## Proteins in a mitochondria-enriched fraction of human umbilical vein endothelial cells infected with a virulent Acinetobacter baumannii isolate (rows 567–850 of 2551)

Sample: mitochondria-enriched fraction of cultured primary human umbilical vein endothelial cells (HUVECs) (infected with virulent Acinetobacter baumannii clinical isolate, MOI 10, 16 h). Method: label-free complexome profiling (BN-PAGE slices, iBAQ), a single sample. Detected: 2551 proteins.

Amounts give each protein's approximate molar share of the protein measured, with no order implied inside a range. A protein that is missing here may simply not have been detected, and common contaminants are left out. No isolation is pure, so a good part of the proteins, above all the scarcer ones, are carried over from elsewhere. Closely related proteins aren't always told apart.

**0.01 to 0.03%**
  ATP-binding cassette sub-family E member 1 (ABCE1) — usual location: cytoplasm and mitochondrion
  Palmitoyl-protein thioesterase ABHD10, mitochondrial (ABHD10) — usual location: mitochondrion
  3-ketoacyl-CoA thiolase, mitochondrial (ACAA2) — usual location: mitochondrion
  Complex I assembly factor ACAD9, mitochondrial (ACAD9) — usual location: mitochondrion
  Alpha-centractin (ACTR1A) — usual location: cytoplasm and cytoskeleton
  1-acyl-sn-glycerol-3-phosphate acyltransferase epsilon (AGPAT5) — usual location: endoplasmic reticulum and nucleus
  Alkyldihydroxyacetonephosphate synthase, peroxisomal (AGPS) — usual location: peroxisome
  Adenylate kinase isoenzyme 1 (AK1) — usual location: cytoplasm
  A-kinase anchor protein 12 (AKAP12) — usual location: cytoplasm and cell cortex
  Aldehyde dehydrogenase 1A1 (ALDH1A1) — usual location: cytoplasm and cytosol
  Alpha-aminoadipic semialdehyde dehydrogenase (ALDH7A1) — usual location: cytoplasm and cytosol
  Acidic leucine-rich nuclear phosphoprotein 32 family member E (ANP32E) — usual location: cytoplasm and nucleus
  Annexin A11 (ANXA11) — usual location: cytoplasm and melanosome
  Apoptosis inhibitor 5 (API5) — usual location: nucleus and cytoplasm
  Adenine phosphoribosyltransferase (APRT) — usual location: cytoplasm
  Coatomer subunit delta (ARCN1) — usual location: cytoplasm and Golgi
  Arginase-2, mitochondrial (ARG2) — usual location: mitochondrion
  Rho GTPase-activating protein 1 (ARHGAP1) — usual location: cytoplasm
  Rho GDP-dissociation inhibitor 1 (ARHGDIA) — usual location: cytoplasm
  ATPase family AAA domain-containing protein 3A (ATAD3A) — usual location: mitochondrion
  Bifunctional purine biosynthesis protein ATIC (ATIC) — usual location: cytoplasm and cytosol
  Pentatricopeptide repeat-containing protein 1, mitochondrial (ATP5MF-PTCD1)
  ATP synthase peripheral stalk subunit F6, mitochondrial (ATP5PF) — usual location: mitochondrion
  V-type proton ATPase catalytic subunit A (ATP6V1A) — usual location: cytoplasm and cytosol
  Branched-chain-amino-acid aminotransferase, mitochondrial (BCAT2) — usual location: mitochondrion
  Mitochondrial chaperone BCS1 (BCS1L) — usual location: mitochondrion
  Biliverdin reductase A (BLVRA) — usual location: cytoplasm and cytosol
  BolA-like protein 2 (BOLA2) — usual location: cytoplasm and nucleus
  eIF5-mimic protein 1 (BZW2) — usual location: cytoplasm
  Caldesmon (CALD1) — usual location: cytoplasm and cytoskeleton
  Cullin-associated NEDD8-dissociated protein 1 (CAND1) — usual location: cytoplasm and nucleus
  F-actin-capping protein subunit beta (CAPZB) — usual location: cytoplasm and cytoskeleton
  Catalase (CAT) — usual location: peroxisome
  Caveolae-associated protein 3 (CAVIN3) — usual location: cytoplasm and membrane
  Carbonyl reductase [NADPH] 1 (CBR1) — usual location: cytoplasm
  CD81 antigen (CD81) — usual location: cell membrane and basolateral cell membrane
  CDP-diacylglycerol--inositol 3-phosphatidyltransferase (CDIPT) — usual location: endoplasmic reticulum and cell membrane
  Cofilin-2 (CFL2) — usual location: nucleus and cytoplasm
  ATP-dependent Clp protease proteolytic subunit, mitochondrial (CLPP) — usual location: mitochondrion
  Cytosolic non-specific dipeptidase (CNDP2) — usual location: cytoplasm
  COP9 signalosome complex subunit 4 (COPS4) — usual location: cytoplasm and nucleus
  COP9 signalosome complex subunit 8 (COPS8) — usual location: cytoplasm and nucleus
  Coatomer subunit zeta-1 (COPZ1) — usual location: cytoplasm and Golgi
  Cytochrome c oxidase assembly protein COX20, mitochondrial (COX20) — usual location: mitochondrion
  Copine-3 (CPNE3) — usual location: nucleus and cytoplasm
  Oxygen-dependent coproporphyrinogen-III oxidase, mitochondrial (CPOX) — usual location: mitochondrion
  Serine/threonine-protein phosphatase CPPED1 (CPPED1) — usual location: cytoplasm
  Cartilage-associated protein (CRTAP) — usual location: secreted and extracellular space
  Cathepsin D (CTSD) — usual location: lysosome and melanosome
  Src substrate cortactin (CTTN) — usual location: cytoplasm and cytoskeleton
  Dynactin subunit 3 (DCTN3) — usual location: cytoplasm and cytoskeleton
  L-xylulose reductase (DCXR) — usual location: membrane
  N(G),N(G)-dimethylarginine dimethylaminohydrolase 1 (DDAH1)
  Probable ATP-dependent RNA helicase DDX5 (DDX5) — usual location: nucleus and nucleolus
  Neutrophil defensin 3 (DEFA3/DEFA1) — usual location: secreted
  Protein DEK (DEK) — usual location: nucleus
  ATP-dependent RNA helicase A (DHX9) — usual location: nucleus and nucleoplasm
  Diablo IAP-binding mitochondrial protein (DIABLO) — usual location: mitochondrion and cytoplasm
  DnaJ homolog subfamily C member 3 (DNAJC3) — usual location: endoplasmic reticulum
  Dolichol-phosphate mannosyltransferase subunit 1 (DPM1) — usual location: endoplasmic reticulum
  Dihydropyrimidinase-related protein 2 (DPYSL2) — usual location: cytoplasm and cytosol
  Dihydropyrimidinase-related protein 3 (DPYSL3) — usual location: cytoplasm and cell projection
  D-aminoacyl-tRNA deacylase 1 (DTD1) — usual location: nucleus and cytoplasm
  Deoxyuridine 5'-triphosphate nucleotidohydrolase, mitochondrial (DUT) — usual location: nucleus and mitochondrion
  Dynein light chain roadblock-type 1 (DYNLRB1/DYNLRB2) — usual location: cytoplasm and cytoskeleton
  Delta(3,5)-Delta(2,4)-dienoyl-CoA isomerase, mitochondrial (ECH1) — usual location: mitochondrion and peroxisome
  Enoyl-CoA delta isomerase 1, mitochondrial (ECI1) — usual location: mitochondrion
  EGF-containing fibulin-like extracellular matrix protein 1 (EFEMP1) — usual location: secreted and extracellular space
  Eukaryotic translation initiation factor 2 subunit 2 (EIF2S2) — usual location: cytoplasm and cytosol
  Eukaryotic translation initiation factor 3 subunit F (EIF3F) — usual location: cytoplasm
  Eukaryotic translation initiation factor 3 subunit I (EIF3I) — usual location: cytoplasm
  Eukaryotic translation initiation factor 3 subunit J (EIF3J) — usual location: cytoplasm
  Eukaryotic initiation factor 4A-II (EIF4A2)
  Eukaryotic translation initiation factor 4B (EIF4B)
  EGF domain-specific O-linked N-acetylglucosamine transferase (EOGT) — usual location: endoplasmic reticulum
  Endoplasmic reticulum aminopeptidase 2 (ERAP2) — usual location: endoplasmic reticulum
  S-formylglutathione hydrolase (ESD) — usual location: cytoplasm and cytoplasmic vesicle
  Extended synaptotagmin-1 (ESYT1) — usual location: endoplasmic reticulum and cell membrane
  Eukaryotic peptide chain release factor subunit 1 (ETF1) — usual location: cytoplasm
  Persulfide dioxygenase ETHE1, mitochondrial (ETHE1) — usual location: cytoplasm and nucleus
  Phenylalanine--tRNA ligase beta subunit (FARSB) — usual location: cytoplasm
  Frataxin, mitochondrial (FXN) — usual location: mitochondrion and cytoplasm
  Glucose-6-phosphate 1-dehydrogenase (G6PD) — usual location: cytoplasm and cytosol
  ATPase GET3 (GET3) — usual location: cytoplasm and endoplasmic reticulum
  GTPase IMAP family member 4 (GIMAP4) — usual location: cytoplasm and cytosol
  Lactoylglutathione lyase (GLO1)
  GMP synthase [glutamine-hydrolyzing] (GMPS) — usual location: cytoplasm and cytosol
  Guanine nucleotide-binding protein G(q) subunit alpha (GNAQ) — usual location: cell membrane and Golgi
  G-rich sequence factor 1 (GRSF1) — usual location: mitochondrion and cytoplasm
  Histone H2B type 1-L (H2BC13/H2BC14/H2BC15/…) — usual location: nucleus and chromosome
  Heme-binding protein 2 (HEBP2) — usual location: cytoplasm and mitochondrion
  3-hydroxyisobutyrate dehydrogenase, mitochondrial (HIBADH) — usual location: mitochondrion
  Adenosine 5'-monophosphoramidase HINT2 (HINT2) — usual location: mitochondrion
  Hexokinase-1 (HK1) — usual location: mitochondrion and cytoplasm
  Signal peptide peptidase (HM13) — usual location: endoplasmic reticulum and membrane
  Hydroxymethylglutaryl-CoA lyase, mitochondrial (HMGCL) — usual location: mitochondrion and peroxisome
  Heme oxygenase 2 (HMOX2) — usual location: microsome membrane and endoplasmic reticulum
  Heterogeneous nuclear ribonucleoprotein A3 (HNRNPA3) — usual location: nucleus
  Heterogeneous nuclear ribonucleoprotein F (HNRNPF) — usual location: nucleus and nucleoplasm
  Heterogeneous nuclear ribonucleoprotein L (HNRNPL) — usual location: nucleus and nucleoplasm
  Hippocalcin-like protein 1 (HPCAL1/HPCA) — usual location: membrane
  Peroxisomal multifunctional enzyme type 2 (HSD17B4) — usual location: peroxisome
  Heat shock 70 kDa protein 1B (HSPA1B/HSPA1A) — usual location: cytoplasm and cytoskeleton
  Intercellular adhesion molecule 1 (ICAM1) — usual location: membrane
  Insulin-like growth factor 2 mRNA-binding protein 3 (IGF2BP3) — usual location: nucleus and cytoplasm
  Interleukin enhancer-binding factor 3 (ILF3) — usual location: nucleus and nucleolus
  Inosine-5'-monophosphate dehydrogenase 2 (IMPDH2) — usual location: cytoplasm and nucleus
  IST1 homolog (IST1) — usual location: cytoplasmic vesicle and cytoplasm
  Integrin alpha-3 (ITGA3) — usual location: cell membrane and cell projection
  Integrin alpha-6 (ITGA6) — usual location: cell membrane
  Jupiter microtubule associated homolog 2 (JPT2) — usual location: cytoplasm and nucleus
  Lysine--tRNA ligase (KARS1) — usual location: cytoplasm and cytosol
  BTB/POZ domain-containing protein KCTD12 (KCTD12) — usual location: presynaptic cell membrane and postsynaptic cell membrane
  KH domain-containing, RNA-binding, signal transduction-associated protein 1 (KHDRBS1) — usual location: nucleus and cytoplasm
  Cytosol aminopeptidase (LAP3) — usual location: cytoplasm
  Lon protease homolog, mitochondrial (LONP1) — usual location: mitochondrion
  Lysophosphatidylcholine acyltransferase 1 (LPCAT1) — usual location: endoplasmic reticulum and Golgi
  Lysophosphatidylcholine acyltransferase 2 (LPCAT2) — usual location: endoplasmic reticulum and Golgi
  Luc7-like protein (LUC7L2)
  Acyl-protein thioesterase 1 (LYPLA1) — usual location: cytoplasm and cell membrane
  Microtubule-associated protein 4 (MAP4) — usual location: cytoplasm and cytoskeleton
  Mitogen-activated protein kinase 1 (MAPK1) — usual location: cytoplasm and cytoskeleton
  Mitochondrial antiviral-signaling protein (MAVS) — usual location: mitochondrion and peroxisome
  Large ribosomal subunit protein uL1m (MRPL1) — usual location: mitochondrion
  Large ribosomal subunit protein uL16m (MRPL16) — usual location: mitochondrion
  Large ribosomal subunit protein uL18m (MRPL18) — usual location: mitochondrion
  Large ribosomal subunit protein uL22m (MRPL22) — usual location: mitochondrion
  Large ribosomal subunit protein mL40 (MRPL40) — usual location: mitochondrion
  Large ribosomal subunit protein mL48 (MRPL48) — usual location: mitochondrion
  Large ribosomal subunit protein mL53 (MRPL53) — usual location: mitochondrion
  Large ribosomal subunit protein bL9m (MRPL9) — usual location: mitochondrion
  Small ribosomal subunit protein mS22 (MRPS22) — usual location: mitochondrion
  Small ribosomal subunit protein mS27 (MRPS27) — usual location: cytoplasm and mitochondrion
  Small ribosomal subunit protein mS33 (MRPS33) — usual location: mitochondrion
  Protein LYRIC (MTDH) — usual location: endoplasmic reticulum and nucleus
  C-1-tetrahydrofolate synthase, cytoplasmic (MTHFD1) — usual location: cytoplasm
  Monofunctional C1-tetrahydrofolate synthase, mitochondrial (MTHFD1L) — usual location: mitochondrion
  Myosin regulatory light chain 12A (MYL12A/MYL12B/MYL9)
  Unconventional myosin-Ic (MYO1C) — usual location: cytoplasm and nucleus
  Nucleosome assembly protein 1-like 4 (NAP1L4) — usual location: nucleus and cytoplasm
  Nuclear autoantigenic sperm protein (NASP) — usual location: cytoplasm and nucleus
  Protein NDRG1 (NDRG1) — usual location: cytoplasm and cytosol
  NADH dehydrogenase [ubiquinone] 1 alpha subcomplex subunit 12 (NDUFA12) — usual location: mitochondrion
  Neurolysin, mitochondrial (NLN) — usual location: mitochondrion and cytoplasm
  Nuclear transport factor 2 (NUTF2) — usual location: cytoplasm and cytosol
  Obg-like ATPase 1 (OLA1) — usual location: cytoplasm and nucleus
  Succinyl-CoA:3-ketoacid coenzyme A transferase 1, mitochondrial (OXCT1) — usual location: mitochondrion
  Prolyl 4-hydroxylase subunit alpha-1 (P4HA1) — usual location: endoplasmic reticulum
  Platelet-activating factor acetylhydrolase IB subunit alpha2 (PAFAH1B2) — usual location: cytoplasm
  Pterin-4-alpha-carbinolamine dehydratase (PCBD1) — usual location: cytoplasm and nucleus
  Protein-L-isoaspartate(D-aspartate) O-methyltransferase (PCMT1) — usual location: cytoplasm and cytosol
  28 kDa heat- and acid-stable phosphoprotein (PDAP1)
  Programmed cell death protein 5 (PDCD5)
  Programmed cell death 6-interacting protein (PDCD6IP) — usual location: cytoplasm and cytosol
  Pyruvate dehydrogenase E1 component subunit beta, mitochondrial (PDHB) — usual location: mitochondrion
  Phosphatidylethanolamine-binding protein 1 (PEBP1) — usual location: cytoplasm
  Xaa-Pro dipeptidase (PEPD)
  Peroxisomal membrane protein 11B (PEX11B) — usual location: peroxisome
  Serine/threonine-protein phosphatase PGAM5, mitochondrial (PGAM5) — usual location: mitochondrion
  6-phosphogluconolactonase (PGLS) — usual location: cytoplasm
  Peptidyl-prolyl cis-trans isomerase NIMA-interacting 1 (PIN1) — usual location: nucleus and cytoplasm
  Perilipin-3 (PLIN3) — usual location: lipid droplet and endosome membrane
  Podocalyxin (PODXL) — usual location: apical cell membrane and cell projection
  Protein O-glucosyltransferase 3 (POGLUT3) — usual location: endoplasmic reticulum
  Inorganic pyrophosphatase 2, mitochondrial (PPA2) — usual location: mitochondrion
  Peptidyl-prolyl cis-trans isomerase C (PPIC) — usual location: cytoplasm
  Serine/threonine-protein phosphatase PP1-alpha catalytic subunit (PPP1CA) — usual location: cytoplasm and nucleus
  Protein phosphatase 1 regulatory subunit 12A (PPP1R12A) — usual location: cytoplasm and cytoskeleton
  Serine/threonine-protein phosphatase 2A 65 kDa regulatory subunit A alpha isoform (PPP2R1A) — usual location: cytoplasm and nucleus
  Protein phosphatase 3 catalytic subunit alpha (PPP3CA/PPP3CB) — usual location: cytoplasm and cell membrane
  PRA1 family protein 2 (PRAF2) — usual location: endosome membrane
  Protein arginine N-methyltransferase 1 (PRMT1) — usual location: nucleus and nucleoplasm
  Proteasome subunit beta type-3 (PSMB3) — usual location: cytoplasm and nucleus
  26S proteasome regulatory subunit 4 (PSMC1) — usual location: cytoplasm and nucleus
  26S proteasome non-ATPase regulatory subunit 2 (PSMD2)
  26S proteasome non-ATPase regulatory subunit 4 (PSMD4)
  Proteasome activator complex subunit 1 (PSME1)
  Proteasome activator complex subunit 2 (PSME2)
  Pyrroline-5-carboxylate reductase 1, mitochondrial (PYCR1) — usual location: mitochondrion
  Pyrroline-5-carboxylate reductase 2 (PYCR2) — usual location: cytoplasm and mitochondrion
  Dihydropteridine reductase (QDPR)
  Ras-related protein Rab-1A (RAB1A) — usual location: Golgi and endoplasmic reticulum
  Ras-related protein Rab-32 (RAB32) — usual location: mitochondrion and cytoplasmic vesicle
  Ras-related C3 botulinum toxin substrate 1 (RAC1) — usual location: cell membrane and melanosome
  UV excision repair protein RAD23 homolog B (RAD23B) — usual location: nucleus and cytoplasm
  Ran-specific GTPase-activating protein (RANBP1)
  Transcription factor p65 (RELA) — usual location: nucleus and cytoplasm
  Rho-related GTP-binding protein RhoB (RHOB) — usual location: late endosome membrane and cell membrane
  Large ribosomal subunit protein uL1 (RPL10A) — usual location: cytoplasm
  Large ribosomal subunit protein eL28 (RPL28) — usual location: cytoplasm
  Large ribosomal subunit protein eL43 (RPL37A/RPL37AP8) — usual location: cytoplasm
  Large ribosomal subunit protein P1 (RPLP1)
  Ribosomal protein eS27-like (RPS27L)
  Secretory carrier-associated membrane protein 4 (SCAMP4) — usual location: membrane
  Saccharopine dehydrogenase-like oxidoreductase (SCCPDH)
  Serpin B6 (SERPINB6) — usual location: cytoplasm
  Serpin B9 (SERPINB9) — usual location: cytoplasm
  Endophilin-B1 (SH3GLB1) — usual location: cytoplasm and Golgi
  Neutral amino acid transporter B(0) (SLC1A5) — usual location: cell membrane and melanosome
  Mitochondrial adenyl nucleotide antiporter SLC25A24 (SLC25A24) — usual location: mitochondrion
  Amino acid transporter heavy chain SLC3A2 (SLC3A2) — usual location: apical cell membrane and cell membrane
  Small nuclear ribonucleoprotein Sm D1 (SNRPD1) — usual location: cytoplasm and cytosol
  Small nuclear ribonucleoprotein E (SNRPE) — usual location: cytoplasm and cytosol
  Sorting nexin-3 (SNX3) — usual location: early endosome and cytoplasmic vesicle
  Signal peptidase complex subunit 3 (SPCS3) — usual location: endoplasmic reticulum
  Translocon-associated protein subunit delta (SSR4) — usual location: endoplasmic reticulum
  Serine-threonine kinase receptor-associated protein (STRAP) — usual location: cytoplasm and nucleus
  Syntaxin-12 (STX12) — usual location: endosome membrane and Golgi
  Activated RNA polymerase II transcriptional coactivator p15 (SUB1) — usual location: nucleus
  Succinate--CoA ligase [ADP/GDP-forming] subunit alpha, mitochondrial (SUCLG1) — usual location: mitochondrion
  Switch-associated protein 70 (SWAP70) — usual location: cytoplasm and cell membrane
  Synaptophysin like 1 (SYPL1)
  Tubulin-folding cofactor B (TBCB) — usual location: cytoplasm and cytoskeleton
  Transcription factor A, mitochondrial (TFAM) — usual location: mitochondrion
  Transferrin receptor protein 1 (TFRC) — usual location: cell membrane and melanosome
  Protein THEM6 (THEM6) — usual location: secreted
  Transmembrane 9 superfamily member 2 (TM9SF2) — usual location: endosome membrane and Golgi
  Calcium load-activated calcium channel (TMCO1) — usual location: endoplasmic reticulum and Golgi
  Transmembrane protein 14C (TMEM14C) — usual location: mitochondrion
  Putative divalent cation/proton antiporter TMEM165 (TMEM165) — usual location: Golgi
  Transmembrane protein 65 (TMEM65) — usual location: cell membrane and mitochondrion
  Tumor necrosis factor ligand superfamily member 4 (TNFSF4) — usual location: membrane
  Mitochondrial import receptor subunit TOM22 homolog (TOMM22) — usual location: mitochondrion
  Tumor protein p53-inducible protein 11 (TP53I11)
  Translocating chain-associated membrane protein 1 (TRAM1) — usual location: endoplasmic reticulum
  Tetraspanin-13 (TSPAN13) — usual location: membrane
  Twinfilin-1 (TWF1) — usual location: cytoplasm and cytoskeleton
  Thioredoxin (TXN) — usual location: nucleus and cytoplasm
  Thioredoxin domain-containing protein 17 (TXNDC17) — usual location: cytoplasm
  SUMO-conjugating enzyme UBC9 (UBE2I) — usual location: nucleus and cytoplasm
  Ubiquitin-conjugating enzyme E2 variant 1 (UBE2V1) — usual location: nucleus
  UDP-glucose 6-dehydrogenase (UGDH)
  Cytochrome b-c1 complex subunit Rieske, mitochondrial (UQCRFS1/UQCRFS1P1) — usual location: mitochondrion
  General vesicular transport factor p115 (USO1) — usual location: cytoplasm and cytosol
  Vacuolar protein sorting-associated protein 29 (VPS29) — usual location: cytoplasm and membrane
  Tyrosine--tRNA ligase, cytoplasmic (YARS1) — usual location: cytoplasm and nucleus
  CAAX prenyl protease 1 homolog (ZMPSTE24) — usual location: endoplasmic reticulum and nucleus

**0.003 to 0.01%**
  ATP-binding cassette sub-family B member 10, mitochondrial (ABCB10) — usual location: mitochondrion
  3-ketoacyl-CoA thiolase, peroxisomal (ACAA1) — usual location: peroxisome
  Adenylosuccinate synthetase isozyme 2 (ADSS2) — usual location: cytoplasm and mitochondrion
  Annexin A3 (ANXA3)
  DNA repair nuclease/redox regulator APEX1 (APEX1) — usual location: nucleus and nucleolus
  Actin-related protein 2/3 complex subunit 3 (ARPC3) — usual location: cytoplasm and cytoskeleton
  Plasma membrane calcium-transporting ATPase 4 (ATP2B4) — usual location: cell membrane and cell projection
  Small ribosomal subunit protein mS37 (CHCHD1) — usual location: mitochondrion and nucleus
  Cold-inducible RNA-binding protein (CIRBP) — usual location: nucleus and nucleoplasm
  Protein canopy homolog 4 (CNPY4) — usual location: secreted
  Coatomer subunit gamma-1 (COPG1) — usual location: cytoplasm and Golgi
  Coronin-1C (CORO1C) — usual location: cell membrane and cell projection
  Carnitine O-palmitoyltransferase 1, liver isoform (CPT1A) — usual location: mitochondrion
  Quinone oxidoreductase (CRYZ) — usual location: cytoplasm
  Probable ATP-dependent RNA helicase DDX17 (DDX17) — usual location: nucleus and nucleolus
  Dehydrogenase/reductase SDR family member 4 (DHRS4) — usual location: peroxisome and nucleus
  Dihydrolipoyllysine-residue succinyltransferase component of 2-oxoglutarate dehydrogenase complex, mitochondrial (DLST) — usual location: mitochondrion and nucleus
  GDH/6PGL endoplasmic bifunctional protein (H6PD) — usual location: endoplasmic reticulum
  Haloacid dehalogenase-like hydrolase domain-containing 5 (HDHD5)
  Vigilin (HDLBP) — usual location: cytoplasm and nucleus
  Dual specificity mitogen-activated protein kinase kinase 1 (MAP2K1) — usual location: cytoplasm and cytoskeleton
  Protein MGARP (MGARP) — usual location: mitochondrion
  Large ribosomal subunit protein uL10m (MRPL10) — usual location: mitochondrion
  Large ribosomal subunit protein mL51 (MRPL51) — usual location: mitochondrion
  Small ribosomal subunit protein uS12m (MRPS12) — usual location: mitochondrion
  BOS complex subunit NCLN (NCLN) — usual location: endoplasmic reticulum
  NADH dehydrogenase [ubiquinone] 1 alpha subcomplex subunit 10, mitochondrial (NDUFA10) — usual location: mitochondrion
  Nucleoside diphosphate kinase 3 (NME3) — usual location: mitochondrion and cytoplasm
  Nucleobindin-2 (NUCB2) — usual location: Golgi and membrane
  Oligosaccharyltransferase complex subunit OSTC (OSTC) — usual location: endoplasmic reticulum and membrane
  Serine/threonine-protein kinase PAK 2 (PAK2) — usual location: cytoplasm and nucleus
  Protein disulfide-isomerase A5 (PDIA5) — usual location: endoplasmic reticulum
  D-3-phosphoglycerate dehydrogenase (PHGDH)
  5'-3' exonuclease PLD3 (PLD3) — usual location: endoplasmic reticulum and lysosome
  Protein phosphatase 1F (PPM1F)
  Protein phosphatase 1G (PPM1G) — usual location: cytoplasm and membrane
  cAMP-dependent protein kinase catalytic subunit alpha (PRKACA) — usual location: cytoplasm and cell membrane
  Protein PRRC1 (PRRC1) — usual location: Golgi and cytoplasm
  Pseudouridylate synthase 1 homolog (PUS1) — usual location: mitochondrion and nucleus
  Oligoribonuclease, mitochondrial (REXO2) — usual location: mitochondrion and cytoplasm
  Aminopeptidase B (RNPEP) — usual location: secreted
  SH3 domain-binding glutamic acid-rich-like protein 3 (SH3BGRL3) — usual location: cytoplasm and cytosol
  Stomatin (STOM) — usual location: cell membrane and cytoplasm
  Syntaxin-7 (STX7) — usual location: early endosome membrane
  Threonine--tRNA ligase 1, cytoplasmic (TARS1) — usual location: cytoplasm
  Mitochondrial import inner membrane translocase subunit Tim13 (TIMM13) — usual location: mitochondrion
  Transmembrane protein 126A (TMEM126A) — usual location: mitochondrion